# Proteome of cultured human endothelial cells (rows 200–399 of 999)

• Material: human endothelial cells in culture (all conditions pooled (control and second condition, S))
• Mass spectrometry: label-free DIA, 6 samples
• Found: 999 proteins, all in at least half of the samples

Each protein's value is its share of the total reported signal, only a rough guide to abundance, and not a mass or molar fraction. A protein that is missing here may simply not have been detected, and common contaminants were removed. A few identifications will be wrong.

• ACTN4 Alpha-actinin-4 | 0.072%
• CAVIN1 Caveolae-associated protein 1 | 0.072%
• SLC25A3 Solute carrier family 25 member 3 | 0.071%
• HYOU1 Hypoxia up-regulated protein 1 | 0.071%
• SRSF1 Serine/arginine-rich splicing factor 1 | 0.07%
• RPS8 Small ribosomal subunit protein eS8 | 0.07%
• HADHA Trifunctional enzyme subunit alpha, mitochondrial | 0.07%
• ACTR2 Actin-related protein 2 | 0.069%
• HSPA1A Heat shock 70 kDa protein 1A | 0.069%
• ALYREF Aly/REF export factor | 0.069%
• VDAC1 Non-selective voltage-gated ion channel VDAC1 | 0.068%
• AKR1B1 aldose reductase | 0.068%
• KRT19 Keratin, type I cytoskeletal 19 | 0.068%
• RBBP7 Histone-binding protein RBBP7 | 0.068%
• LDHB L-lactate dehydrogenase | 0.068%
• MYH14 Myosin-14 | 0.068%
• FKBP1A FKBP prolyl isomerase 1A | 0.067%
• MYO1C Unconventional myosin-Ic | 0.067%
• IDH2 Isocitrate dehydrogenase [NADP], mitochondrial | 0.067%
• PLS3 Plastin-3 | 0.067%
• EFTUD2 116 kDa U5 small nuclear ribonucleoprotein component | 0.066%
• SHMT2 Serine hydroxymethyltransferase, mitochondrial | 0.066%
• RPL15 Large ribosomal subunit protein eL15 | 0.065%
• SFXN3 Sidoreflexin | 0.065%
• VDAC2 Non-selective voltage-gated ion channel VDAC2 | 0.065%
• FDPS Farnesyl pyrophosphate synthase | 0.065%
• PDHA1 Pyruvate dehydrogenase E1 component subunit alpha, somatic form, mitochondrial | 0.065%
• MCAM Cell surface glycoprotein MUC18 | 0.065%
• CDC42 Cell division cycle 42 | 0.064%
• FBL Fibrillarin | 0.064%
• SEPTIN9 Septin-9 | 0.062%
• HNRNPUL2-BSCL2 Heterogeneous nuclear ribonucleoprotein U-like protein 2 | 0.062%
• FKBP2 peptidylprolyl isomerase | 0.061%
• COX7A2 Cytochrome c oxidase subunit 7A2, mitochondrial | 0.061%
• GDI2 Rab GDP dissociation inhibitor beta | 0.061%
• COPA Coatomer subunit alpha | 0.061%
• ERP44 Endoplasmic reticulum protein 44 | 0.061%
• LRPPRC Leucine-rich PPR motif-containing protein, mitochondrial | 0.06%
• ATP5PD ATP synthase peripheral stalk subunit d, mitochondrial | 0.06%
• PHB2 Prohibitin | 0.06%
• SRSF7 Serine/arginine-rich splicing factor 7 | 0.06%
• CD59 CD59 glycoprotein | 0.06%
• PFKP ATP-dependent 6-phosphofructokinase | 0.06%
• HMGB1 High mobility group protein B1 | 0.059%
• RPLP0 Large ribosomal subunit protein uL10 | 0.059%
• SRP14 Signal recognition particle 14 kDa protein | 0.059%
• HLA-A HLA class I histocompatibility antigen, A alpha chain | 0.059%
• SNRNP70 U1 small nuclear ribonucleoprotein 70 kDa | 0.059%
• ALDH2 Aldehyde dehydrogenase, mitochondrial | 0.058%
• PRKDC DNA-dependent protein kinase catalytic subunit | 0.058%
• COX4I1 Cytochrome c oxidase subunit 4 | 0.058%
• CFL1 Cofilin 1 | 0.058%
• RNH1 Ribonuclease inhibitor | 0.058%
• OGDH 2-oxoglutarate dehydrogenase complex component E1 | 0.058%
• CCT8 T-complex protein 1 subunit theta | 0.058%
• SCP2 Sterol carrier protein 2 | 0.057%
• EIF4A3 RNA helicase | 0.057%
• RPS7 40S ribosomal protein S7 | 0.057%
• IDH1 Isocitrate dehydrogenase (NADP(+)) 1 | 0.057%
• ETHE1 Persulfide dioxygenase ETHE1, mitochondrial | 0.056%
• RPS11 Ribosomal protein S11 | 0.055%
• RAP1B Ras-related protein Rap-1b | 0.055%
• ILF2 Interleukin enhancer-binding factor 2 | 0.055%
• RPS3 Small ribosomal subunit protein uS3 | 0.055%
• ATP1A1 Sodium/potassium-transporting ATPase subunit alpha-1 | 0.054%
• NASP Nuclear autoantigenic sperm protein | 0.054%
• RPL35 Large ribosomal subunit protein uL29 | 0.054%
• FASN Fatty acid synthase | 0.054%
• AK2 Adenylate kinase 2, mitochondrial | 0.054%
• CCT3 T-complex protein 1 subunit gamma | 0.053%
• HMOX2 Heme oxygenase 2 | 0.053%
• SNRPG Small nuclear ribonucleoprotein G | 0.053%
• RPL3 Large ribosomal subunit protein uL3 | 0.053%
• GOT2 Aspartate aminotransferase, mitochondrial | 0.053%
• RPL27 60S ribosomal protein L27 | 0.053%
• NAP1L1 Nucleosome assembly protein 1-like 1 | 0.052%
• NONO Non-POU domain-containing octamer-binding protein | 0.052%
• PSMA4 Proteasome subunit alpha type | 0.052%
• PSMA6 Proteasome subunit alpha type | 0.052%
• SPTBN1 | 0.052%
• GFAP Glial fibrillary acidic protein | 0.052%
• RAB7A Ras-related protein Rab-7a | 0.052%
• TXNRD1 Thioredoxin reductase 1, cytoplasmic | 0.052%
• MYDGF Myeloid derived growth factor | 0.052%
• FUBP1 Far upstream element-binding protein 1 | 0.051%
• SRSF4 Serine and arginine rich splicing factor 4 | 0.051%
• APMAP Adipocyte plasma membrane-associated protein | 0.051%
• ARHGDIB Rho GDP dissociation inhibitor beta | 0.051%
• CCT2 T-complex protein 1 subunit beta | 0.05%
• DHCR7 7-dehydrocholesterol reductase | 0.05%
• TMPO Lamina-associated polypeptide 2, isoforms beta/gamma | 0.05%
• ACLY ATP-citrate synthase | 0.05%
• SPARC Secreted protein acidic and cysteine rich | 0.05%
• ITGB4 Integrin beta-4 | 0.049%
• SYNCRIP Heterogeneous nuclear ribonucleoprotein Q | 0.049%
• CCT6A T-complex protein 1 subunit zeta | 0.049%
• STMN1 Stathmin | 0.049%
• ALDH18A1 Delta-1-pyrroline-5-carboxylate synthase | 0.049%
• RPL18A Large ribosomal subunit protein eL20 | 0.049%
• RPS14 Small ribosomal subunit protein uS11 | 0.049%
• NOP56 Nucleolar protein 56 | 0.048%
• RAB6A Ras-related protein Rab-6A | 0.048%
• ESD S-formylglutathione hydrolase | 0.048%
• DBN1 Drebrin | 0.048%
• ERP29 Endoplasmic reticulum resident protein 29 | 0.048%
• VDAC3 Non-selective voltage-gated ion channel VDAC3 | 0.048%
• ERGIC1 Endoplasmic reticulum-Golgi intermediate compartment protein 1 | 0.047%
• SRSF6 Serine/arginine-rich splicing factor 6 | 0.047%
• ELAVL1 ELAV-like protein 1 | 0.047%
• CORO1C Coronin-1C | 0.047%
• TMED10 | 0.047%
• RPL10 Ribosomal protein L10 | 0.047%
• HNRNPA3 Heterogeneous nuclear ribonucleoprotein A3 | 0.047%
• PSMA7 Proteasome subunit alpha type-7 | 0.047%
• BUB3 Mitotic checkpoint protein BUB3 | 0.047%
• IMPDH2 Inosine-5'-monophosphate dehydrogenase | 0.047%
• RPL13A Large ribosomal subunit protein uL13 | 0.046%
• PABPC1 Polyadenylate-binding protein 1 | 0.046%
• CAV1 Caveolin | 0.046%
• SLIRP SRA stem-loop-interacting RNA-binding protein, mitochondrial | 0.045%
• ATP5PB ATP synthase subunit b | 0.045%
• ACTR3 Actin related protein 3 | 0.045%
• HNRNPA1 Heterogeneous nuclear ribonucleoprotein A1 | 0.045%
• SEPTIN11 Septin-11 | 0.045%
• PNP Purine nucleoside phosphorylase | 0.045%
• SPTAN1 Spectrin alpha chain, non-erythrocytic 1 | 0.044%
• CCAR2 Cell cycle and apoptosis regulator protein 2 | 0.044%
• ACOT7 Cytosolic acyl coenzyme A thioester hydrolase | 0.044%
• NDUFV2 NADH dehydrogenase [ubiquinone] flavoprotein 2, mitochondrial | 0.044%
• PSMA2 Proteasome subunit alpha type | 0.043%
• PTBP1 Polypyrimidine tract-binding protein 1 | 0.043%
• UBE2I Ubiquitin conjugating enzyme E2 I | 0.043%
• RALY RNA-binding protein Raly | 0.043%
• FDXR NADPH:adrenodoxin oxidoreductase, mitochondrial | 0.043%
• IGF2BP2 Insulin-like growth factor 2 mRNA-binding protein 2 | 0.043%
• F8VP50 aldehyde dehydrogenase (NAD(+)) | 0.043%
• ARPC4 Actin-related protein 2/3 complex subunit 4 | 0.042%
• DCTN2 Dynactin subunit 2 | 0.042%
• RPS23 Small ribosomal subunit protein uS12 | 0.042%
• SRSF11 Serine/arginine-rich splicing factor 11 | 0.042%
• RPL8 Large ribosomal subunit protein uL2 | 0.042%
• ITGA2 Integrin alpha-2 | 0.042%
• ERO1A ERO1-like protein alpha | 0.041%
• ST13 ST13 Hsp70 interacting protein | 0.041%
• RRBP1 Ribosome-binding protein 1 | 0.041%
• IMMT MICOS complex subunit MIC60 | 0.041%
• HSD17B12 Very-long-chain 3-oxoacyl-CoA reductase | 0.041%
• CAPZB F-actin-capping protein subunit beta | 0.041%
• SPCS2 Signal peptidase complex subunit 2 | 0.041%
• PHGDH D-3-phosphoglycerate dehydrogenase | 0.041%
• PDCD6IP Programmed cell death 6-interacting protein | 0.041%
• ITGA3 Integrin alpha-3 | 0.041%
• RPL17 Large ribosomal subunit protein uL22 | 0.041%
• B4DLN1 Mitochondrial dicarboxylate carrier | 0.041%
• AP2B1 AP-2 complex subunit beta | 0.04%
• RBMX RNA-binding motif protein, X chromosome | 0.04%
• PDHB Pyruvate dehydrogenase E1 component subunit beta, mitochondrial | 0.04%
• RCC1 Regulator of chromosome condensation | 0.04%
• PGRMC1 Membrane-associated progesterone receptor component 1 | 0.04%
• ECI1 Enoyl-CoA delta isomerase 1, mitochondrial | 0.039%
• RPS6 40S ribosomal protein S6 | 0.039%
• HNRNPH1 Heterogeneous nuclear ribonucleoprotein H1 | 0.039%
• CTSD Cathepsin D | 0.039%
• ALDH7A1 Alpha-aminoadipic semialdehyde dehydrogenase | 0.039%
• COX5A Cytochrome c oxidase subunit 5A, mitochondrial | 0.039%
• SRSF9 Serine and arginine rich splicing factor 9 | 0.039%
• PCK2 Phosphoenolpyruvate carboxykinase [GTP], mitochondrial | 0.039%
• CCT5 T-complex protein 1 subunit epsilon | 0.038%
• DYNLRB1 Dynein light chain roadblock-type 1 | 0.038%
• CAVIN3 Caveolae associated protein 3 | 0.038%
• ACIN1 Apoptotic chromatin condensation inducer in the nucleus | 0.038%
• CCT4 T-complex protein 1 subunit delta | 0.038%
• ITGA6 Integrin alpha-6 | 0.038%
• NAMPT Nicotinamide phosphoribosyltransferase | 0.038%
• IDH3A Isocitrate dehydrogenase [NAD] subunit alpha, mitochondrial | 0.038%
• TMEM205 Transmembrane protein 205 | 0.038%
• LASP1 LIM and SH3 domain protein 1 | 0.037%
• FARSB Phenylalanine--tRNA ligase beta subunit | 0.037%
• ERLIN2 Erlin | 0.037%
• CDC37 Hsp90 co-chaperone Cdc37 | 0.037%
• ATP2A2 Sarcoplasmic/endoplasmic reticulum calcium ATPase 2 | 0.037%
• MTHFD1 C-1-tetrahydrofolate synthase, cytoplasmic | 0.037%
• TUBA4A Tubulin alpha-4A chain | 0.036%
• RPS21 40S ribosomal protein S21 | 0.036%
• KRT8 Keratin, type II cytoskeletal 8 | 0.036%
• SEC31A Protein transport protein Sec31A | 0.036%
• FH Fumarate hydratase, mitochondrial | 0.036%
• RANBP1 Ran-specific GTPase-activating protein | 0.036%
• PSMA3 Proteasome subunit alpha type-3 | 0.035%
• SLC25A24 Mitochondrial adenyl nucleotide antiporter SLC25A24 | 0.035%
• EHD1 EH domain-containing protein 1 | 0.035%
• RPL5 Large ribosomal subunit protein uL18 | 0.035%
• GNS N-acetylglucosamine-6-sulfatase | 0.035%
• ZMPSTE24 CAAX prenyl protease | 0.035%
• DHRS7 Dehydrogenase/reductase SDR family member 7 | 0.035%
• SNX3 Sorting nexin-3 | 0.035%
• CNDP2 Cytosolic non-specific dipeptidase | 0.035%
• SFXN1 Sideroflexin-1 | 0.035%
• ATP5MG ATP synthase membrane subunit g | 0.035%
• ECE1 Endothelin-converting enzyme 1 | 0.035%